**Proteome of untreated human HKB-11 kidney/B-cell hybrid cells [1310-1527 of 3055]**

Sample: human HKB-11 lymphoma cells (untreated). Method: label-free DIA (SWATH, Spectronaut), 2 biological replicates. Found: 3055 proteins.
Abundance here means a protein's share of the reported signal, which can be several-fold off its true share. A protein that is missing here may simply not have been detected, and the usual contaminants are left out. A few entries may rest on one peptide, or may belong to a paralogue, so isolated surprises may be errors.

rank,gene,protein_id,protein,abundance (ppm),seen_in
1310,GCN1,Q92616,Stalled ribosome sensor GCN1,96,2/2
1311,USP10,Q14694,Ubiquitin carboxyl-terminal hydrolase 10,96,2/2
1312,SRSF11,Q05519,Serine/arginine-rich splicing factor 11,96,2/2
1313,ERAL1,O75616,"GTPase Era, mitochondrial",96,1/2
1314,IL17RA,Q96F46,Interleukin-17 receptor A,96,2/2
1315,TUBB2B,Q9BVA1,Tubulin beta-2B chain,96,2/2
1316,APMAP,Q9HDC9,Adipocyte plasma membrane-associated protein,95,2/2
1317,POLR2H,P52434,"DNA-directed RNA polymerases I, II, and III subunit RPABC3",95,2/2
1318,ATP6V0C,P27449,V-type proton ATPase 16 kDa proteolipid subunit c,95,2/2
1319,HTATSF1,O43719,17S U2 SnRNP complex component HTATSF1,95,2/2
1320,MRPS6,P82932,Small ribosomal subunit protein bS6m,95,2/2
1321,ALDH1A2,O94788,Retinal dehydrogenase 2,95,2/2
1322,MAT2B,Q9NZL9,Methionine adenosyltransferase 2 subunit beta,95,2/2
1323,SRSF5,Q13243,Serine/arginine-rich splicing factor 5,95,2/2
1324,NDUFA12,Q9UI09,NADH dehydrogenase [ubiquinone] 1 alpha subcomplex subunit 12,95,2/2
1325,DENR,O43583,Density-regulated protein,95,2/2
1326,TBC1D13,Q9NVG8,TBC1 domain family member 13,95,2/2
1327,KPNA3,O00505,Importin subunit alpha-4,95,2/2
1328,PFKM,P08237,"ATP-dependent 6-phosphofructokinase, muscle type",94,2/2
1329,CIAPIN1,Q6FI81,Anamorsin,94,2/2
1330,BOP1,Q14137,Ribosome biogenesis protein BOP1,94,2/2
1331,GNA11,P29992,Guanine nucleotide-binding protein subunit alpha-11,94,2/2
1332,CUTA,O60888,Protein CutA,94,2/2
1333,IARS2,Q9NSE4,"Isoleucine--tRNA ligase, mitochondrial",94,2/2
1334,UHRF1,Q96T88,E3 ubiquitin-protein ligase UHRF1,94,2/2
1335,PDCD6,O75340,Programmed cell death protein 6,94,2/2
1336,GAR1,Q9NY12,H/ACA ribonucleoprotein complex subunit 1,94,2/2
1337,DIABLO,Q9NR28,Diablo IAP-binding mitochondrial protein,94,2/2
1338,NDUFS1,P28331,"NADH-ubiquinone oxidoreductase 75 kDa subunit, mitochondrial",94,2/2
1339,WBP2,Q969T9,WW domain-binding protein 2,93,2/2
1340,SMARCB1,Q12824,SWI/SNF-related matrix-associated actin-dependent regulator of chromatin subfamily B member 1,93,2/2
1341,PBK,Q96KB5,Lymphokine-activated killer T-cell-originated protein kinase,93,2/2
1342,PRPSAP2,O60256,Phosphoribosyl pyrophosphate synthase-associated protein 2,93,2/2
1343,PRRC2C,Q9Y520,Protein PRRC2C,93,2/2
1344,TNPO2,O14787,Transportin-2,93,2/2
1345,EFHD2,Q96C19,EF-hand domain-containing protein D2,93,2/2
1346,ANXA6,P08133,Annexin A6,92,2/2
1347,HSPA14,Q0VDF9,Heat shock 70 kDa protein 14,92,2/2
1348,CNPY2,Q9Y2B0,Protein canopy homolog 2,92,2/2
1349,CSTF2,P33240,Cleavage stimulation factor subunit 2,92,2/2
1350,SRPRB,Q9Y5M8,Signal recognition particle receptor subunit beta,92,2/2
1351,MSH2,P43246,DNA mismatch repair protein Msh2,92,2/2
1352,BARGIN/SH3BP1,Q6ZT62,Bargin,92,1/2
1353,PTPN11,Q06124,Tyrosine-protein phosphatase non-receptor type 11,92,2/2
1354,H1-10,Q92522,Histone H1.10,92,2/2
1355,ERO1A,Q96HE7,ERO1-like protein alpha,92,2/2
1356,FAM98B,Q52LJ0,Protein FAM98B,91,2/2
1357,SSR4,P51571,Translocon-associated protein subunit delta,91,2/2
1358,AKR1A1,P14550,Aldo-keto reductase family 1 member A1,91,2/2
1359,PPP1R7,Q15435,Protein phosphatase 1 regulatory subunit 7,91,2/2
1360,NDUFA6,P56556,NADH dehydrogenase [ubiquinone] 1 alpha subcomplex subunit 6,91,2/2
1361,HMGCS1,Q01581,"Hydroxymethylglutaryl-CoA synthase, cytoplasmic",91,2/2
1362,CNIH4,Q9P003,Protein cornichon homolog 4,91,2/2
1363,LRRC40,Q9H9A6,Leucine-rich repeat-containing protein 40,91,2/2
1364,LIPA,P38571,Lysosomal acid lipase/cholesteryl ester hydrolase,91,2/2
1365,DDX42,Q86XP3,ATP-dependent RNA helicase DDX42,91,2/2
1366,MRE11,P49959,Double-strand break repair protein MRE11,91,2/2
1367,TIMM44,O43615,Mitochondrial import inner membrane translocase subunit TIM44,91,2/2
1368,SUPT5H,O00267,Transcription elongation factor SPT5,91,2/2
1369,RRM2,P31350,Ribonucleoside-diphosphate reductase subunit M2,91,2/2
1370,PITRM1,Q5JRX3,"Presequence protease, mitochondrial",91,2/2
1371,KIF11,P52732,Kinesin-like protein KIF11,91,2/2
1372,KIF2A,O00139,Kinesin-like protein KIF2A,91,2/2
1373,MTA1,Q13330,Metastasis-associated protein MTA1,91,2/2
1374,SEPHS1,P49903,"Selenide, water dikinase 1",90,2/2
1375,NIPSNAP2,O75323,Protein NipSnap homolog 2,90,2/2
1376,PSMD9,O00233,26S proteasome non-ATPase regulatory subunit 9,90,2/2
1377,PUDP,Q08623,Pseudouridine-5'-phosphatase,90,2/2
1378,SYNJ2BP,P57105,Synaptojanin-2-binding protein,90,2/2
1379,FKBP5,Q13451,Peptidyl-prolyl cis-trans isomerase FKBP5,90,2/2
1380,TWF1,Q12792,Twinfilin-1,90,2/2
1381,EIF3M,Q7L2H7,Eukaryotic translation initiation factor 3 subunit M,90,2/2
1382,SMU1,Q2TAY7,WD40 repeat-containing protein SMU1,90,2/2
1383,CLNS1A,P54105,Methylosome subunit pICln,90,2/2
1384,WDR18,Q9BV38,WD repeat-containing protein 18,90,2/2
1385,DLGAP5,Q15398,Disks large-associated protein 5,90,2/2
1386,DCXR,Q7Z4W1,L-xylulose reductase,89,2/2
1387,RAD50,Q92878,DNA repair protein RAD50,89,2/2
1388,COX5A,P20674,"Cytochrome c oxidase subunit 5A, mitochondrial",89,2/2
1389,NPC2,P61916,NPC intracellular cholesterol transporter 2,88,2/2
1390,SNX12,Q9UMY4,Sorting nexin-12,88,2/2
1391,TMEM167A,Q8TBQ9,Protein kish-A,88,1/2
1392,TOMM40,O96008,Mitochondrial import receptor subunit TOM40 homolog,88,2/2
1393,NCBP2,P52298,Nuclear cap-binding protein subunit 2,88,2/2
1394,COPS2,P61201,COP9 signalosome complex subunit 2,88,2/2
1395,PYGL,P06737,"Glycogen phosphorylase, liver form",88,2/2
1396,TTC1,Q99614,Tetratricopeptide repeat protein 1,88,2/2
1397,PRKAR2A,P13861,cAMP-dependent protein kinase type II-alpha regulatory subunit,88,2/2
1398,NPTN,Q9Y639,Neuroplastin,88,2/2
1399,CFAP20,Q9Y6A4,Cilia- and flagella-associated protein 20,88,2/2
1400,RTL8C/RTL8A,A6ZKI3,Retrotransposon Gag-like protein 8C,88,2/2
1401,NDUFA10,O95299,"NADH dehydrogenase [ubiquinone] 1 alpha subcomplex subunit 10, mitochondrial",88,2/2
1402,KCTD12,Q96CX2,BTB/POZ domain-containing protein KCTD12,88,2/2
1403,COPS8,Q99627,COP9 signalosome complex subunit 8,88,2/2
1404,SDHA,P31040,"Succinate dehydrogenase [ubiquinone] flavoprotein subunit, mitochondrial",88,2/2
1405,UBQLN1,Q9UMX0,Ubiquilin-1,87,2/2
1406,HYPK,Q9NX55,Huntingtin-interacting protein K,87,2/2
1407,NAT10,Q9H0A0,RNA cytidine acetyltransferase,87,2/2
1408,SEPTIN9,Q9UHD8,Septin-9,87,2/2
1409,NMT1,P30419,Glycylpeptide N-tetradecanoyltransferase 1,87,2/2
1410,ANXA11,P50995,Annexin A11,87,2/2
1411,VRK1,Q99986,Serine/threonine-protein kinase VRK1,87,2/2
1412,UBLCP1,Q8WVY7,Ubiquitin-like domain-containing CTD phosphatase 1,87,2/2
1413,LASP1,Q14847,LIM and SH3 domain protein 1,87,2/2
1414,NCBP1,Q09161,Nuclear cap-binding protein subunit 1,87,2/2
1415,NDUFV2,P19404,"NADH dehydrogenase [ubiquinone] flavoprotein 2, mitochondrial",87,2/2
1416,OPA1,O60313,"Dynamin-like GTPase OPA1, mitochondrial",87,2/2
1417,CC2D1A,Q6P1N0,Coiled-coil and C2 domain-containing protein 1A,86,2/2
1418,SLBP,Q14493,Histone RNA hairpin-binding protein,86,2/2
1419,IDI1,Q13907,Isopentenyl-diphosphate Delta-isomerase 1,86,2/2
1420,SLIRP,Q9GZT3,"SRA stem-loop-interacting RNA-binding protein, mitochondrial",86,2/2
1421,UFM1,P61960,Ubiquitin-fold modifier 1,86,2/2
1422,LIN7A/LIN7B,O14910,Protein lin-7 homolog A,86,2/2
1423,NDRG3,Q9UGV2,Protein NDRG3,86,2/2
1424,EPPK1,P58107,Epiplakin,86,2/2
1425,DCTN1,Q14203,Dynactin subunit 1,86,2/2
1426,MRPL18,Q9H0U6,Large ribosomal subunit protein uL18m,86,2/2
1427,PRKAR1A,P10644,cAMP-dependent protein kinase type I-alpha regulatory subunit,86,2/2
1428,NDUFAB1,O14561,"Acyl carrier protein, mitochondrial",85,2/2
1429,XRCC1,P18887,DNA repair protein XRCC1,85,2/2
1430,FAM3C,Q92520,Protein FAM3C,85,2/2
1431,RWDD1,Q9H446,RWD domain-containing protein 1,85,2/2
1432,PPIE,Q9UNP9,Peptidyl-prolyl cis-trans isomerase E,85,2/2
1433,ENOPH1,Q9UHY7,Enolase-phosphatase E1,85,2/2
1434,MRPL24,Q96A35,Large ribosomal subunit protein uL24m,85,2/2
1435,SEC24C,P53992,Protein transport protein Sec24C,85,2/2
1436,WRAP73,Q9P2S5,WD repeat-containing protein WRAP73,85,2/2
1437,ACTBL2,Q562R1,Beta-actin-like protein 2,85,2/2
1438,CARS1,P49589,"Cysteine--tRNA ligase, cytoplasmic",85,2/2
1439,PSME2,Q9UL46,Proteasome activator complex subunit 2,85,2/2
1440,AGPS,O00116,"Alkyldihydroxyacetonephosphate synthase, peroxisomal",84,2/2
1441,CLTB,P09497,Clathrin light chain B,84,2/2
1442,NHLRC2,Q8NBF2,NHL repeat-containing protein 2,84,2/2
1443,PPP4C,P60510,Serine/threonine-protein phosphatase 4 catalytic subunit,84,2/2
1444,CTNNBL1,Q8WYA6,Beta-catenin-like protein 1,84,2/2
1445,MAGT1,Q9H0U3,Dolichyl-diphosphooligosaccharide--protein glycosyltransferase subunit MAGT1,84,2/2
1446,ATP1B3,P54709,Sodium/potassium-transporting ATPase subunit beta-3,84,2/2
1447,CUL3,Q13618,Cullin-3,84,2/2
1448,G3BP2,Q9UN86,Ras GTPase-activating protein-binding protein 2,84,2/2
1449,COX7C,P15954,"Cytochrome c oxidase subunit 7C, mitochondrial",84,2/2
1450,REXO2,Q9Y3B8,"Oligoribonuclease, mitochondrial",84,2/2
1451,ABI1,Q8IZP0,Abl interactor 1,84,2/2
1452,SEC23A,Q15436,Protein transport protein Sec23A,84,2/2
1453,CSTF2T,Q9H0L4,Cleavage stimulation factor subunit 2 tau variant,84,2/2
1454,PPP1R12A,O14974,Protein phosphatase 1 regulatory subunit 12A,84,2/2
1455,TRAPPC5,Q8IUR0,Trafficking protein particle complex subunit 5,84,2/2
1456,RAB13,P51153,Ras-related protein Rab-13,84,2/2
1457,PIP4K2C,Q8TBX8,Phosphatidylinositol 5-phosphate 4-kinase type-2 gamma,83,2/2
1458,ARL8A,Q96BM9,ADP-ribosylation factor-like protein 8A,83,2/2
1459,GPD2,P43304,"Glycerol-3-phosphate dehydrogenase, mitochondrial",83,2/2
1460,CHCHD3,Q9NX63,MICOS complex subunit MIC19,83,2/2
1461,MOB1A,Q9H8S9,MOB kinase activator 1A,83,2/2
1462,LUC7L,Q9NQ29,Putative RNA-binding protein Luc7-like 1,83,2/2
1463,TMCO1,Q9UM00,Calcium load-activated calcium channel,83,2/2
1464,ACSL3,O95573,Fatty acid CoA ligase Acsl3,83,2/2
1465,DPCD,Q9BVM2,Protein DPCD,83,2/2
1466,CKAP4,Q07065,Cytoskeleton-associated protein 4,82,2/2
1467,NKRF,O15226,NF-kappa-B-repressing factor,82,2/2
1468,STAU1,O95793,Double-stranded RNA-binding protein Staufen homolog 1,82,2/2
1469,USO1,O60763,General vesicular transport factor p115,82,2/2
1470,IDH3B,O43837,"Isocitrate dehydrogenase [NAD] subunit beta, mitochondrial",82,2/2
1471,GATAD2B,Q8WXI9,Transcriptional repressor p66-beta,81,2/2
1472,UQCRB,P14927,Cytochrome b-c1 complex subunit 7,81,2/2
1473,METAP1,P53582,Methionine aminopeptidase 1,81,2/2
1474,ZFR,Q96KR1,Zinc finger RNA-binding protein,81,2/2
1475,DNASE2,O00115,Deoxyribonuclease-2-alpha,81,2/2
1476,IST1,P53990,IST1 homolog,81,2/2
1477,VAPB,O95292,Vesicle-associated membrane protein-associated protein B/C,81,2/2
1478,SURF4,O15260,Surfeit locus protein 4,81,2/2
1479,EIF4H,Q15056,Eukaryotic translation initiation factor 4H,81,2/2
1480,SLK,Q9H2G2,STE20-like serine/threonine-protein kinase,81,2/2
1481,STAT1,P42224,Signal transducer and activator of transcription 1-alpha/beta,81,2/2
1482,RHEB,Q15382,GTP-binding protein Rheb,81,2/2
1483,SAR1B,Q9Y6B6,Small COPII coat GTPase SAR1B,81,2/2
1484,AAMP,Q13685,Angio-associated migratory cell protein,81,2/2
1485,CYB5B,O43169,Cytochrome b5 type B,81,2/2
1486,KIFBP,Q96EK5,KIF-binding protein,81,2/2
1487,NDUFS7,O75251,"NADH dehydrogenase [ubiquinone] iron-sulfur protein 7, mitochondrial",81,2/2
1488,CPSF1,Q10570,Cleavage and polyadenylation specificity factor subunit 1,80,2/2
1489,TXLNA,P40222,Alpha-taxilin,80,2/2
1490,CNN2,Q99439,Calponin-2,80,2/2
1491,POLDIP2,Q9Y2S7,Polymerase delta-interacting protein 2,80,2/2
1492,LSM1,O15116,U6 snRNA-associated Sm-like protein LSm1,80,2/2
1493,NDUFA13,Q9P0J0,NADH dehydrogenase [ubiquinone] 1 alpha subcomplex subunit 13,80,2/2
1494,TSFM,P43897,"Elongation factor Ts, mitochondrial",80,2/2
1495,MRPL19,P49406,Large ribosomal subunit protein bL19m,80,2/2
1496,UBA5,Q9GZZ9,Ubiquitin-like modifier-activating enzyme 5,80,2/2
1497,SRP72,O76094,Signal recognition particle subunit SRP72,80,2/2
1498,MDC1,Q14676,Mediator of DNA damage checkpoint protein 1,79,2/2
1499,GPX4,P36969,Phospholipid hydroperoxide glutathione peroxidase GPX4,79,2/2
1500,EPHX1,P07099,Epoxide hydrolase 1,79,2/2
1501,CNP,P09543,"2',3'-cyclic-nucleotide 3'-phosphodiesterase",79,2/2
1502,BAG2,O95816,BAG family molecular chaperone regulator 2,79,2/2
1503,MTA2,O94776,Metastasis-associated protein MTA2,79,2/2
1504,PYCR2,Q96C36,Pyrroline-5-carboxylate reductase 2,79,2/2
1505,SNX6,Q9UNH7,Sorting nexin-6,78,2/2
1506,CD99,P14209,CD99 antigen,78,2/2
1507,NSFL1C,Q9UNZ2,NSFL1 cofactor p47,78,2/2
1508,ARID1A,O14497,AT-rich interactive domain-containing protein 1A,78,2/2
1509,CISD1,Q9NZ45,CDGSH iron-sulfur domain-containing protein 1,78,2/2
1510,NEFL,P07196,Neurofilament light polypeptide,78,2/2
1511,RPL7L1,Q6DKI1,Ribosomal protein uL30-like,78,2/2
1512,TSN,Q15631,Translin,78,2/2
1513,SLC25A1,P53007,"Tricarboxylate transport protein, mitochondrial",78,2/2
1514,RO60,P10155,RNA-binding protein RO60,78,2/2
1515,MAP1LC3B2/MAP1LC3B,A6NCE7,Microtubule-associated protein 1 light chain 3 beta 2,78,2/2
1516,PRPF38B,Q5VTL8,Pre-mRNA-splicing factor 38B,78,2/2
1517,MRPL23,Q16540,Large ribosomal subunit protein uL23m,78,2/2
1518,FKBP2,P26885,Peptidyl-prolyl cis-trans isomerase FKBP2,78,2/2
1519,NENF,Q9UMX5,Neudesin,78,2/2
1520,COPS6,Q7L5N1,COP9 signalosome complex subunit 6,77,2/2
1521,IGF2R,P11717,Cation-independent mannose-6-phosphate receptor,77,2/2
1522,BPNT1,O95861,"3'(2'),5'-bisphosphate nucleotidase 1",77,2/2
1523,WDR12,Q9GZL7,Ribosome biogenesis protein WDR12,77,2/2
1524,EPB41L2,O43491,Band 4.1-like protein 2,77,2/2
1525,HEBP2,Q9Y5Z4,Heme-binding protein 2,77,2/2
1526,GADD45GIP1,Q8TAE8,Large ribosomal subunit protein mL64,77,2/2
1527,PQBP1,O60828,Polyglutamine-binding protein 1,77,2/2